## Znf598 – E3 ubiquitin-protein ligase ZNF598 in Mus musculus

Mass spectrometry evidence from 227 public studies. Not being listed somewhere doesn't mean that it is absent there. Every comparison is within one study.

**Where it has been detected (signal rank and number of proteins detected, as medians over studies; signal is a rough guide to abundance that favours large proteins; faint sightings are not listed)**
• blood myeloid cells [rank 94 of 6000 (1 study)]
• primary neurons [rank 800 of 9200 (1 study)]
• activated CD4+ T cells [rank 1300 of 4600 (2 studies, 1000 to 1600)]
• ML-1 cells [rank 1900 of 7000 (1 study)]
• C2C12 cells [rank 2000 of 7200 (1 study)]
• reticulocytes [rank 1200 of 2500 (1 study)]
• B16-F10 cells [rank 2300 of 7400 (1 study)]
• ileum [rank 1100 of 1600 (1 study)]
• B cells [rank 2400 of 7500 (1 study)]
• lymph node T cells [rank 2300 of 7000 (1 study)]
• KP-1 cells [rank 1700 of 3600 (1 study)]
• LLC cells [rank 2100 of 5500 (1 study)]
• Th17 cells [rank 2200 of 6000 (1 study)]
• KPK cells [rank 1800 of 3700 (1 study)]
• blood progenitor cells [rank 2800 of 8300 (1 study)]
• glomeruli [rank 3000 of 9700 (1 study)]
• lung fibroblasts [rank 2700 of 7100 (1 study)]
• colon epithelium (Mus musculus with Citrobacter rodentium) [rank 2600 of 6300 (1 study)]
• embryo head [rank 2800 of 7400 (1 study)]
• spermatocytes [rank 2800 of 7000 (1 study)]
• embryonic stem cells [rank 2500 of 5300 (20 studies, middle half 2000 to 2900)]
• cortical neurons [rank 2900 of 6900 (3 studies, 2000 to 4100)]
• somites [rank 3000 of 7500 (1 study)]
• liver [rank 2700 of 5700 (37 studies, middle half 2300 to 3300)]
• anterior presomitic mesoderm [rank 3100 of 7500 (1 study)]
• Th2 cells [rank 3000 of 7200 (2 studies, 2300 to 3700)]
• CD8+ T cells [rank 2900 of 6800 (9 studies, middle half 2400 to 3500)]
• natural killer cells [rank 2400 of 4600 (1 study)]
• colon epithelial cells [rank 3100 of 6800 (3 studies, 2100 to 4300)]
• gastruloids [rank 2600 of 5000 (1 study)]
• naive CD4+ T cells [rank 2400 of 4200 (2 studies, 2200 to 2600)]
• hepatoma cells [rank 3500 of 8600 (1 study)]
• muscle stem cells [rank 3100 of 6900 (1 study)]
• hippocampal neurons [rank 3400 of 8000 (1 study)]
• spermatogonia [rank 2900 of 5900 (2 studies, 2600 to 3300)]
• embryo [rank 2900 of 5700 (1 study)]
• pluripotent stem cells [rank 3200 of 7000 (1 study)]
• activated B cells [rank 3400 of 7800 (2 studies, 2700 to 4000)]
• posterior presomitic mesoderm [rank 3300 of 7400 (1 study)]
• pancreatic islets [rank 3500 of 8400 (3 studies, 2100 to 5000)]
• neuroblastoma tumor [rank 3500 of 8200 (2 studies, 3400 to 3600)]
• primary myoblasts [rank 3000 of 6000 (1 study)]
• hepatocytes [rank 3400 of 7700 (2 studies, 2200 to 4600)]
• pancreas [rank 3400 of 7400 (2 studies, 2800 to 3900)]
• iKras PDAC cells [rank 2800 of 5100 (1 study)]
• bone marrow inflammatory monocytes [rank 3200 of 6700 (1 study)]
• podocytes [rank 3400 of 7400 (1 study)]
• pancreatic cancer organoids [rank 2800 of 5100 (1 study)]
• NIH-3T3 cells [rank 3300 of 6800 (3 studies, 2700 to 3500)]
• B16 cells [rank 3000 of 5600 (1 study)]
• T cells [rank 3500 of 7400 (1 study)]
• E0771 cells [rank 3100 of 6000 (1 study)]
• oocytes [rank 2400 of 3700 (1 study)]
• MutuDC cells [rank 3300 of 6400 (1 study)]
• Paneth cells (Mus musculus with Salmonella enterica) [rank 2700 of 4600 (1 study)]
• glomerulus [rank 3200 of 6200 (2 studies, 2300 to 4100)]
• preCFU-E bone marrow progenitors [rank 2700 of 4400 (1 study)]
• bone marrow monocytes [rank 2600 of 4100 (1 study)]
• cytotoxic T cells [rank 3300 of 6600 (5 studies, 3100 to 3500)]
• bone marrow-derived macrophages [rank 3500 of 7000 (2 studies, 2600 to 4300)]
• RAW264.7 cells [rank 3300 of 6200 (1 study)]
• NSC-34 cells [rank 3400 of 6300 (1 study)]
• head [rank 3200 of 5800 (1 study)]
• Paneth cells [rank 2900 of 4600 (1 study)]
• embryonic fibroblasts [rank 3500 of 6800 (11 studies, middle half 2900 to 4400)]
• CGR8 cells [rank 3300 of 6000 (1 study)]
• brown adipose tissue [rank 2900 of 4700 (1 study)]
• testis [rank 4000 of 8400 (3 studies, 2800 to 5500)]
• kidney [rank 4000 of 8700 (2 studies, 3800 to 4200)]
• midbrain [rank 3100 of 5100 (1 study)]
• LM3 cells [rank 3300 of 5800 (1 study)]
• BMA3.1A7 cells [rank 3200 of 5500 (1 study)]
• neocortex [rank 3200 of 5100 (1 study)]
• J774A.1 cells [rank 3400 of 5900 (1 study)]
• fibroblasts [rank 3600 of 6400 (2 studies, 3000 to 4200)]
• blastocyst [rank 3200 of 5100 (2 studies, 2700 to 3700)]
• colon [rank 4300 of 9400 (2 studies, 4100 to 4600)]
• intestine [rank 3900 of 7600 (3 studies, 2700 to 4900)]
• cancer-associated fibroblasts [rank 3300 of 5500 (1 study)]
• spinal cord neural stem cells [rank 3300 of 5400 (1 study)]
• diaphragm [rank 3600 of 6100 (1 study)]
• striatum [rank 4100 of 7800 (3 studies, 3000 to 5500)]
• Neuro-2a cells [rank 4000 of 7200 (2 studies, 3100 to 4900)]
• IMG microglial cells [rank 4100 of 7700 (2 studies, 3400 to 4900)]
• pericytes [rank 3300 of 5000 (1 study)]
• lung adenocarcinoma cells [rank 3500 of 5500 (1 study)]
• round spermatids [rank 4000 of 7000 (1 study)]
• mast cells [rank 3900 of 6600 (1 study)]
• MIN6 cells [rank 4300 of 8300 (1 study)]
• immortalized bone marrow-derived macrophages [rank 3400 of 5100 (3 studies, 1800 to 3700)]
• immortalized macrophages [rank 3400 of 4900 (1 study)]
• cerebral cortex [rank 4200 of 7700 (2 studies, 4000 to 4400)]
• peritoneal macrophages [rank 4000 of 6800 (1 study)]
• CD4+ T cells [rank 4100 of 7100 (3 studies, 840 to 4500)]
• BV-2 cells [rank 4100 of 7100 (2 studies, 3400 to 4800)]
• spinal cord macrophages [rank 4600 of 8400 (1 study)]
• heart left ventricle [rank 3600 of 5100 (1 study)]
• brain [rank 4200 of 6900 (5 studies, 3100 to 5100)]
• cerebellum [rank 4300 of 7000 (2 studies, 3600 to 4900)]
• ovary [rank 4600 of 7900 (1 study)]
• proximal colon [rank 4000 of 5900 (1 study)]
• hippocampus [rank 4500 of 7700 (3 studies, 2700 to 4600)]
• pancreatic cancer cells [rank 4400 of 7100 (1 study)]
• retina [rank 4200 of 6500 (2 studies, 4000 to 4400)]
• spleen [rank 4700 of 8100 (4 studies, 4200 to 5300)]
• small cell lung cancer cells [rank 4000 of 5700 (1 study)]
• Ba/F3 cells [rank 4000 of 5700 (1 study)]
• paw skin [rank 4400 of 6900 (2 studies)]
• prefrontal cortex [rank 4200 of 6200 (1 study)]
• lung [rank 4800 of 7900 (7 studies, 3300 to 5800)]
• hematopoietic progenitor cells [rank 4400 of 6600 (1 study)]
• thalamus [rank 5000 of 8800 (1 study)]
• tenocytes [rank 4300 of 6200 (1 study)]
• N9 microglia [rank 4300 of 6300 (1 study)]
• gonadal white adipocytes [rank 4800 of 7600 (1 study)]
• MH22a cells [rank 4400 of 6300 (1 study)]
• thoracic aorta [rank 5000 of 7900 (1 study)]
• cortical astrocytes [rank 4500 of 6500 (1 study)]
• brain endothelial cells [rank 4800 of 7200 (1 study)]
• thymus [rank 5100 of 8000 (1 study)]
• large intestine [rank 4900 of 7300 (1 study)]
• Hepa 1-6 cells [rank 5300 of 7800 (1 study)]
• visceral adipose tissue [rank 6000 of 8700 (1 study)]

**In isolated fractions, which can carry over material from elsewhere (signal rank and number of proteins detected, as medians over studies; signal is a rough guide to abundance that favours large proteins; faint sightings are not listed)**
• C2C12 cells, cytoplasm [rank 1800 of 6900 (1 study)]

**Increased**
• LPS + IL-4 stimulation vs naive — primary B cells from mouse lymph nodes, activated in culture — 4.9x (n=3)
• activated vs naive — primary B cells from mouse lymph nodes — 5.3x (n=3)
• LPS and IL-4 (24 h) vs naive — CD19+ B cells sorted from lymph nodes of adult C57BL/6 mice — 2.8x (n=3)
• anti-CD40 (40 h) vs naive — B cells purified from lymph nodes of adult C57BL/6 mice — 2.5x (n=3)
• anti-CD40 + IL-4 (40 h) vs naive — B cells purified from lymph nodes of adult C57BL/6 mice — 4.6x (n=3)
• anti-IgM (40 h) vs naive — B cells purified from lymph nodes of adult C57BL/6 mice — 4x (n=3)
• anti-IgM + anti-CD40 (40 h) vs naive — B cells purified from lymph nodes of adult C57BL/6 mice — 4.9x (n=3); this study has 2 more such comparisons
• blastocyst vs full-grown oocyte — blastocysts from C57BL/6J female x PWK/PhJ male mice, cultured in vitro from 8-cell embryos vs full-grown oocytes of C57BL/6J female mice — quantified only in Blastocyst (n=2)
• CD3/CD28 stimulation for 48 h vs not stimulated, Foxk1 knockout — CD8+ T cells from wild-type mice — 1.8x (n=4)
• Ube2h conditional knockout vs wild type — sorted blood reticulocytes of mice — 1.7x (n=3)
• Ypel5 conditional knockout vs wild type — sorted blood reticulocytes of mice — 1.4x (n=3)
• Ube2h conditional knockout (Vav1-Cre) vs wild type — sorted blood reticulocytes of mice — 2x (n=3)
• Maea conditional knockout (Vav1-Cre) vs wild type — sorted blood reticulocytes of mice — 2.1x (n=2)

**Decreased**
• Myc knockout vs control — splenic follicular B cells from mice, sorted and activated in culture with anti-IgM and IL-4 for 24 h — 1.5x (n=3)
• CYLD-deficient vs wild-type, day 3 of reprogramming — mouse embryonic fibroblasts and early iPSC colonies during reprogramming with Yamanaka factors — 1.9x (n=3)
• CYLD-deficient vs wild-type, day 4 of reprogramming — mouse embryonic fibroblasts and early iPSC colonies during reprogramming with Yamanaka factors — 2.1x (n=3)
• LPS (6 h) vs untreated — immortalized mouse macrophages (wild type) — 1.9x (n=3)
• 4 weeks vs 1 week of age — kidney of C57BL/6J mice — 1.6x (n=10)
• liver-specific Lonp1 knockout vs wild type — liver of mice — 1.6x (n=3)
• hepatocyte-specific Atg7 knockout vs control — cytoplasmic fraction of livers from 3-month-old C57BL/6 mice — 1.6x
• 24 h 2D culture of primary hepatocytes vs whole liver — primary hepatocytes isolated from liver of adult male C57BL/6NTac mice and 2D-cultured vs liver of adult male C57BL/6NTac mice — 2.7x (n=8)
• dietary restriction vs ad libitum feeding — small intestinal crypts of young mice — 1.7x (n=4)

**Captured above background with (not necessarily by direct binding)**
• Myc-BirA*-TRIM9 deltaRING pull-down vs Myc-BirA* alone — streptavidin pull-downs of biotinylated proteins from cultured mouse embryonic cortical neurons — 10x (n=2)
• Myc-BirA*-TRIM67 deltaRING pull-down vs Myc-BirA* alone — streptavidin pull-downs of biotinylated proteins from cultured mouse embryonic cortical neurons — 6.4x (n=2)

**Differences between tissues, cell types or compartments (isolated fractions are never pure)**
• kidney vs liver, ZT4 — Mus musculus nuclear extract — 2.1x lower (n=3)
• kidney vs liver, ZT7 — Mus musculus nuclear extract — 2.9x lower (n=3)
• liver vs brain — Mus musculus — 1.7x higher (n=2)
• lung vs liver, ZT7 — Mus musculus nuclear extract — 3.7x lower (n=3)
• lung vs liver, ZT10 — Mus musculus nuclear extract — 2.5x lower (n=3)
• nucleus vs cytosol — mouse neural stem cells — 1.5x lower (n=4)
• preCFU-E vs preMegE, both wild type — Mus musculus — 1.6x higher (n=3)

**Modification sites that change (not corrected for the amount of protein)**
• S400 phosphorylation (Q80YR4): high KCl (56 mM, 5 min) vs low KCl (5.6 mM, 5 min) — cultured hippocampal neurons from mouse embryos (DIV21) — 2.2x higher (n=4)